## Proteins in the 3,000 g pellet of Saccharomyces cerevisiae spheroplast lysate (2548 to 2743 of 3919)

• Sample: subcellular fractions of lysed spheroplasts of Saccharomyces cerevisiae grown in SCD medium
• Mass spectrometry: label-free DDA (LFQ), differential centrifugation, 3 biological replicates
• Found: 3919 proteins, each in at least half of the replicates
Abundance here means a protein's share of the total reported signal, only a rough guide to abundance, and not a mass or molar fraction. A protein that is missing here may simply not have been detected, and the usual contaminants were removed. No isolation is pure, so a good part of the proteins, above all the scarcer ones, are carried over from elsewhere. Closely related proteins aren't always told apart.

Rank	Gene	Accession	Protein	Abundance (ppm)	Seen in	Known location
2548	RTT10	Q08924	tRNA (34-2'-O)-methyltransferase regulator RTT10	28	3/3	cytoplasm and endosome
2549	EXO5	P38289	Exonuclease V, mitochondrial	28	3/3	mitochondrion
2550	TFG1	P41895	Transcription initiation factor IIF subunit alpha	28	3/3	nucleus
2551	CNS1	P33313	Hsp70/Hsp90 co-chaperone CNS1	28	3/3	cytoplasm
2552	COA4	Q05809	Cytochrome oxidase assembly factor 4	28	3/3	mitochondrion
2553	FMN1	Q03778	Riboflavin kinase	28	3/3	microsome and mitochondrion
2554	SNF6	P18888	Transcription regulatory protein SNF6	28	3/3	nucleus
2555	MRX9	Q07349	MIOREX complex component 9	28	3/3	mitochondrion
2556	IOC4	Q04213	ISWI one complex protein 4	28	3/3	nucleus
2557	CKI1	P20485	Choline kinase	28	3/3	cytoplasm
2558	PRR1	P28708	Serine/threonine-protein kinase PRR1	28	3/3	cytoplasm
2559	SEN54	Q02825	tRNA-splicing endonuclease subunit SEN54	28	3/3	nucleus and endomembrane system
2560	NAT5	Q08689	N-alpha-acetyltransferase NAT5	28	3/3	cytoplasm
2561	UTP30	P36144	Ribosome biogenesis protein UTP30	28	3/3	nucleus and nucleolus
2562	BI2	P03873	Cytochrome b mRNA maturase bI2	28	3/3	mitochondrion
2563	APL5	Q08951	AP-3 complex subunit delta	28	3/3	Golgi and cytoplasmic vesicle
2564	URE2	P23202	Transcriptional regulator URE2	28	3/3	cytoplasm
2565	AXL1	P40851	Putative protease AXL1	28	3/3	bud neck
2566	TRS31	Q03337	Trafficking protein particle complex subunit 31	28	3/3	Golgi and endoplasmic reticulum
2567	YAP1	P19880	AP-1-like transcription factor YAP1	28	3/3	nucleus and cytoplasm
2568	YNL108C	P53929	Uncharacterized protein YNL108C	28	3/3	
2569	MGA2	P40578	Protein MGA2	28	3/3	membrane
2570	GEF1	P37020	Anion/proton exchange transporter GEF1	28	3/3	Golgi and endosome membrane
2571	EMI1	Q04406	Early meiotic induction protein 1	28	3/3	
2572	TAN1	P53072	tRNA acetyltransferase TAN1	27	3/3	cytoplasm and nucleus
2573	YKU80	Q04437	ATP-dependent DNA helicase II subunit 2	27	2/3	nucleus and chromosome
2574	SIS2	P36024	Phosphopantothenoylcysteine decarboxylase subunit SIS2	27	3/3	nucleus and cytoplasm
2575	LRP1	P38801	Exosome complex protein LRP1	27	3/3	nucleus
2576	SLN1	P39928	Osmosensing histidine protein kinase SLN1	27	3/3	cell membrane
2577	RHO4	Q00246	GTP-binding protein RHO4	27	3/3	cell membrane
2578	YPC1	P38298	Alkaline ceramidase YPC1	27	3/3	endoplasmic reticulum
2579	PMT5	P52867	Dolichyl-phosphate-mannose--protein mannosyltransferase 5	27	3/3	endoplasmic reticulum
2580	POM33	Q12164	Pore membrane protein of 33 kDa	27	3/3	endoplasmic reticulum and nucleus
2581	AAC3	P18238	ADP,ATP carrier protein 3	27	3/3	mitochondrion
2582	SOK2	P53438	Protein SOK2	27	3/3	nucleus
2583	PRK1	P40494	Actin-regulating kinase PRK1	27	3/3	cytoplasm and cytoskeleton
2584	HMX1	P32339	Heme-binding protein HMX1	27	3/3	endoplasmic reticulum
2585	RRP45	Q05636	Exosome complex component RRP45	27	3/3	cytoplasm and nucleus
2586	LTE1	P07866	Guanine nucleotide exchange factor LTE1	27	3/3	cytoplasm and bud
2587	MET18	P40469	DNA repair/transcription protein MET18/MMS19	27	3/3	nucleus
2588	YMR160W	Q03823	Uncharacterized protein YMR160W	27	3/3	
2589	PSR1	Q07800	Phosphatase PSR1	27	3/3	cell membrane
2590	TAF11	Q04226	Transcription initiation factor TFIID subunit 11	27	3/3	nucleus
2591	RRP14	P36080	Ribosomal RNA-processing protein 14	27	3/3	nucleus and nucleolus
2592	YDR115W	Q04598	Large ribosomal subunit protein bL34m	27	3/3	mitochondrion
2593	NRK1	P53915	Nicotinamide riboside kinase	27	3/3	
2594	TPK3	P05986	cAMP-dependent protein kinase type 3	27	3/3	
2595	POL2	P21951	DNA polymerase epsilon catalytic subunit A	27	3/3	nucleus
2596	YRA2	P36036	RNA annealing protein YRA2	27	3/3	nucleus
2597	PPN1	Q04119	Endopolyphosphatase	27	3/3	vacuole and cytoplasm
2598	ALB1	P47019	Ribosome biogenesis protein ALB1	27	3/3	cytoplasm and nucleus
2599	HBS1	P32769	Elongation factor 1 alpha-like protein	27	3/3	cytoplasm
2600	PTC3	P34221	Protein phosphatase 2C homolog 3	27	3/3	cytoplasm and nucleus
2601	UBP10	P53874	Ubiquitin carboxyl-terminal hydrolase 10	27	3/3	nucleus and chromosome
2602	VPS34	P22543	Phosphatidylinositol 3-kinase VPS34	27	3/3	Golgi and endosome membrane
2603	SKO1	Q02100	CRE-binding bZIP protein SKO1	27	3/3	nucleus
2604	ARL1	P38116	ADP-ribosylation factor-like protein 1	27	3/3	Golgi
2605	RGR1	P19263	Mediator of RNA polymerase II transcription subunit 14	27	3/3	nucleus
2606	ITC1	P53125	Imitation switch two complex protein 1	27	3/3	nucleus
2607	FAB1	P34756	1-phosphatidylinositol 3-phosphate 5-kinase FAB1	27	3/3	vacuole and endosome membrane
2608	LTV1	P34078	Protein LTV1	27	3/3	nucleus and cytoplasm
2609	MLC2	Q06580	Myosin light chain 2	26	3/3	bud neck
2610	NHA1	Q99271	Na(+)/H(+) antiporter	26	3/3	cell membrane
2611	NCE103	P53615	Carbonic anhydrase	26	3/3	cytoplasm and nucleus
2612	PYC1	P11154	Pyruvate carboxylase 1	26	3/3	cytoplasm
2613	SKI2	P35207	Antiviral helicase SKI2	26	3/3	cytoplasm
2614	RIB5	P38145	Riboflavin synthase	26	3/3	
2615	BRF1	P29056	Transcription factor IIIB 70 kDa subunit	26	3/3	nucleus
2616	PRP24	P49960	U4/U6 snRNA-associated-splicing factor PRP24	26	2/3	nucleus
2617	RRP42	Q12277	Exosome complex component RRP42	26	3/3	cytoplasm and nucleus
2618	VPS62	P53285	Vacuolar protein sorting-associated protein 62	26	3/3	membrane
2619	LAM5	P43560	Membrane-anchored lipid-binding protein LAM5	26	3/3	endoplasmic reticulum
2620	SRO7	Q12038	Lethal(2) giant larvae protein homolog SRO7	26	3/3	cytoplasm and cell membrane
2621	PDR12	Q02785	ATP-dependent permease PDR12	26	3/3	cell membrane
2622	ASG1	P40467	Activator of stress genes 1	26	3/3	nucleus
2623	RRP43	P25359	Exosome complex component RRP43	26	3/3	cytoplasm and nucleus
2624	KAE1	P36132	tRNA N6-adenosine threonylcarbamoyltransferase	26	3/3	cytoplasm and nucleus
2625	ACL4	Q03771	Assembly chaperone of RPL4	26	3/3	cytoplasm and nucleus
2626	YOL057W	Q08225	Probable dipeptidyl peptidase 3	26	3/3	cytoplasm
2627	SRO77	P38163	Lethal(2) giant larvae protein homolog SRO77	26	3/3	
2628	YLR001C	Q07895	FAS1 domain-containing protein YLR001C	26	3/3	vacuole
2629	SKI8	Q02793	Antiviral protein SKI8	26	3/3	cytoplasm and nucleus
2630	SIP5	P40210	Protein SIP5	26	2/3	cytoplasm
2631	SIT4	P20604	Serine/threonine-protein phosphatase PP1-1	26	3/3	cytoplasm
2632	FAR10	Q06001	Factor arrest protein 10	26	3/3	membrane
2633	CCE1	Q03702	Cruciform cutting endonuclease 1, mitochondrial	26	3/3	mitochondrion
2634	VPS4	P52917	Vacuolar protein sorting-associated protein 4	26	3/3	endosome membrane
2635	YNL050C	P53952	Uncharacterized protein YNL050C	26	3/3	
2636	SPT4	P32914	Transcription elongation factor SPT4	26	3/3	nucleus and chromosome
2637	RPC17	P47076	DNA-directed RNA polymerase III subunit RPC9	26	3/3	nucleus
2638	NOC4	Q06512	Nucleolar complex protein 4	26	3/3	nucleus and nucleolus
2639	SCS22	Q6Q595	Vesicle-associated membrane protein-associated protein SCS22	26	3/3	membrane
2640	YMR310C	Q04867	Putative methyltransferase YMR310C	26	3/3	nucleus
2641	INP52	P50942	Polyphosphatidylinositol phosphatase INP52	26	3/3	cytoplasm and cytoskeleton
2642	OPY1	P38271	Pleckstrin homology domain protein OPY1	26	3/3	cell membrane and cytoplasm
2643	YGR283C	P53336	Putative methyltransferase YGR283C	26	3/3	nucleus and nucleolus
2644	GWT1	P47026	GPI-anchored wall transfer protein 1	26	3/3	endoplasmic reticulum
2645	RRT14	P40470	Regulator of rDNA transcription protein 14	25	3/3	nucleus and nucleolus
2646	SLI1	P53304	N-acetyltransferase SLI1	25	3/3	endoplasmic reticulum
2647	DFG10	P40526	Polyprenal reductase	25	3/3	endoplasmic reticulum
2648	ATF1	P40353	Alcohol O-acetyltransferase 1	25	3/3	lipid droplet and endoplasmic reticulum
2649	CDC13	P32797	Cell division control protein 13	25	3/3	chromosome and telomere
2650	SLY41	P22215	Uncharacterized transporter SLY41	25	3/3	membrane
2651	CYB2	P00175	L-lactate dehydrogenase (cytochrome)	25	3/3	mitochondrion
2652	MSL5	Q12186	Branchpoint-bridging protein	25	3/3	nucleus
2653	ALG3	P38179	Dol-P-Man:Man(5)GlcNAc(2)-PP-Dol alpha-1,3-mannosyltransferase	25	3/3	endoplasmic reticulum
2654	YJR124C	P47159	Uncharacterized membrane protein YJR124C	25	3/3	membrane
2655	JIP5	Q06214	WD repeat-containing protein JIP5	25	3/3	nucleus and nucleolus
2656	TMA23	Q03525	Protein TMA23	25	3/3	nucleus and nucleolus
2657	DEG1	P31115	tRNA pseudouridine(38/39) synthase	25	3/3	nucleus
2658	PEX29	Q03370	Peroxisomal membrane protein PEX29	25	3/3	peroxisome
2659	SRB2	P34162	Mediator of RNA polymerase II transcription subunit 20	25	3/3	nucleus
2660	PAF1	P38351	RNA polymerase II-associated protein 1	25	3/3	nucleus and nucleoplasm
2661	GEP5	Q12393	Genetic interactor of prohibitin 5, mitochondrial	25	3/3	mitochondrion
2662	CSF1	Q12150	Protein CSF1	25	3/3	cell membrane and endoplasmic reticulum
2663	UBC9	P50623	SUMO-conjugating enzyme UBC9	25	3/3	nucleus
2664	BNA6	P43619	Nicotinate-nucleotide pyrophosphorylase [carboxylating]	25	3/3	cytoplasm and nucleus
2665	FYV10	P40492	GID complex subunit 9	25	2/3	cytoplasm and nucleus
2666	AFG2	P32794	ATPase family gene 2 protein	25	3/3	cytoplasm
2667	YTA6	P40328	Probable 26S proteasome subunit YTA6	25	3/3	
2668	TFB1	P32776	General transcription and DNA repair factor IIH subunit TFB1	25	3/3	nucleus
2669	ECM38	Q05902	Glutathione hydrolase proenzyme	25	3/3	vacuole
2670	MMP1	Q12372	S-methylmethionine permease 1	25	3/3	membrane and endoplasmic reticulum
2671	MMS2	P53152	Ubiquitin-conjugating enzyme variant MMS2	25	3/3	
2672	GEA1	P47102	ARF guanine-nucleotide exchange factor 1	25	3/3	cytoplasm and cytosol
2673	RPA14	P50106	DNA-directed RNA polymerase I subunit RPA14	25	3/3	nucleus and nucleolus
2674	YNL058C	P53947	Vacuolar membrane protein YNL058C	24	3/3	vacuole
2675	MET4	P32389	Transcriptional activator of sulfur metabolism MET4	24	3/3	nucleus
2676	NCS2	P53923	Cytoplasmic tRNA 2-thiolation protein 2	24	3/3	cytoplasm
2677	SGF73	P53165	SAGA complex subunit SGF73	24	3/3	nucleus and cytoplasm
2678	LRS4	Q04087	Monopolin complex subunit LRS4	24	3/3	nucleus and nucleolus
2679	RRP4	P38792	Exosome complex component RRP4	24	3/3	cytoplasm and nucleus
2680	MHP1	P43638	MAP-homologous protein 1	24	3/3	cytoplasm and cytoskeleton
2681	UTR4	P32626	Enolase-phosphatase E1	24	3/3	cytoplasm and nucleus
2682	YMR130W	Q04223	Uncharacterized protein YMR130W	24	3/3	
2683	IMH1	Q06704	Golgin IMH1	24	3/3	cytoplasm and Golgi
2684	PEF1	P53238	Peflin	24	3/3	cytoplasm and nucleus
2685	CUZ1	P53899	CDC48-associated ubiquitin-like/zinc finger protein 1	24	3/3	cytoplasm and nucleus
2686	EAF3	Q12432	Chromatin modification-related protein EAF3	24	3/3	nucleus
2687	NPY1	P53164	NAD-capped RNA hydrolase NPY1	24	3/3	peroxisome
2688	GLO1	P50107	Glyoxalase I	24	3/3	
2689	RAF1	Q06891	Trans-acting factor D	24	3/3	
2690	FOB1	O13329	DNA replication fork-blocking protein FOB1	24	3/3	nucleus and nucleolus
2691	TRM7	P38238	tRNA (cytidine(32)/guanosine(34)-2'-O)-methyltransferase	24	3/3	cytoplasm
2692	BUR2	Q05949	Protein BUR2	24	3/3	nucleus
2693	TGL4	P36165	Triacylglycerol lipase 4	24	3/3	lipid droplet
2694	AIM2	P39721	Protein AIM2	24	3/3	cytoplasm
2695	BSP1	Q06604	F-actin capping regulator BSP1	24	3/3	cytoplasm and cytoskeleton
2696	YPR172W	Q06608	Pyridoxamine 5'-phosphate oxidase homolog	24	3/3	cytoplasm and nucleus
2697	PMU1	P36069	Probable phosphoglycerate mutase PMU1	24	3/3	cytoplasm and nucleus
2698	SAC7	P17121	GTPase-activating protein SAC7	24	3/3	cytoplasm and cytoskeleton
2699	DDR48	P18899	Stress protein DDR48	24	3/3	
2700	APD1	P38281	Actin patches distal protein 1	24	3/3	cytoplasm and nucleus
2701	IST1	P53843	Vacuolar protein sorting-associated protein IST1	24	3/3	cytoplasm and endosome
2702	NPP1	P25353	Ectonucleotide pyrophosphatase/phosphodiesterase 1	24	3/3	membrane
2703	NUT1	P53114	Mediator of RNA polymerase II transcription subunit 5	24	3/3	nucleus
2704	REF2	P42073	RNA end formation protein 2	24	3/3	nucleus
2705	SPT23	P35210	Protein SPT23	24	3/3	
2706	SEG2	P34250	Eisosome protein SEG2	24	3/3	cell membrane
2707	YDR262W	Q12331	FAS1 domain-containing protein YDR262W	24	3/3	vacuole
2708	AIM11	P87275	Altered inheritance of mitochondria protein 11	24	3/3	membrane
2709	DBF20	P32328	Serine/threonine-protein kinase DBF20	24	3/3	
2710	SIF2	P38262	SIR4-interacting protein SIF2	24	3/3	nucleus
2711	HSL1	P34244	Probable serine/threonine-protein kinase HSL1	24	3/3	bud neck
2712	GIR2	Q03768	Protein GIR2	24	3/3	
2713	RTT103	Q05543	Regulator of Ty1 transposition protein 103	24	3/3	nucleus
2714	SLK19	Q08581	Kinetochore protein SLK19	24	3/3	chromosome and centromere
2715	ADE8	P04161	Phosphoribosylglycinamide formyltransferase	24	3/3	
2716	IES6	P32617	Chromatin-remodeling complex subunit IES6	24	3/3	nucleus
2717	DDP1	Q99321	Diphosphoinositol polyphosphate phosphohydrolase DDP1	24	3/3	cytoplasm and nucleus
2718	OPY2	Q06810	Protein OPY2	24	3/3	cell membrane and vacuole
2719	NOP8	Q08287	60S ribosome subunit biogenesis protein NOP8	23	3/3	nucleus and nucleolus
2720	YUR1	P26725	Probable mannosyltransferase YUR1	23	3/3	Golgi
2721	SEC6	P32844	Exocyst complex component SEC6	23	3/3	cytoplasm
2722	MNE1	P24720	Protein MNE1	23	3/3	
2723	ASI1	P54074	ERAD-associated E3 ubiquitin-protein ligase ASI1	23	3/3	nucleus
2724	CSE1	P33307	Importin alpha re-exporter	23	3/3	cytoplasm and nucleus
2725	DCD1	P06773	Deoxycytidylate deaminase	23	3/3	
2726	HUB1	Q6Q546	Ubiquitin-like modifier HUB1	23	3/3	
2727	RAT1	Q02792	5'-3' exoribonuclease 2	23	3/3	nucleus
2728	TAF3	Q12297	Transcription initiation factor TFIID subunit 3	23	3/3	nucleus
2729	VMA16	P23968	V-type proton ATPase subunit c''	23	3/3	vacuole
2730	PBY1	P38254	Probable tubulin--tyrosine ligase PBY1	23	3/3	cytoplasm and p-body
2731	NPC2	Q12408	Phosphatidylglycerol/phosphatidylinositol transfer protein	23	3/3	vacuole
2732	TFA1	P36100	Transcription initiation factor IIE subunit alpha	23	3/3	nucleus
2733	PRP19	P32523	Pre-mRNA-processing factor 19	23	3/3	nucleus
2734	PHO85	P17157	Cyclin-dependent protein kinase PHO85	23	3/3	cytoplasm and nucleus
2735	SCS3	P53012	Acyl-coenzyme A diphosphatase SCS3	23	3/3	endoplasmic reticulum
2736	SMC2	P38989	Structural maintenance of chromosomes protein 2	23	3/3	nucleus and cytoplasm
2737	YBR241C	P38142	Probable metabolite transport protein YBR241C	23	3/3	vacuole
2738	HMI1	Q12039	ATP-dependent DNA helicase HMI1, mitochondrial	23	3/3	mitochondrion
2739	YGL114W	P53134	Putative oligopeptide transporter YGL114W	23	3/3	membrane
2740	CAB3	P36076	Coenzyme A biosynthesis protein 3	23	3/3	cytoplasm
2741	LSB6	P42951	Phosphatidylinositol 4-kinase LSB6	23	3/3	cell membrane and vacuole
2742	RAD52	P06778	DNA repair and recombination protein RAD52	23	3/3	nucleus
2743	CYR1	P08678	Adenylate cyclase	23	3/3	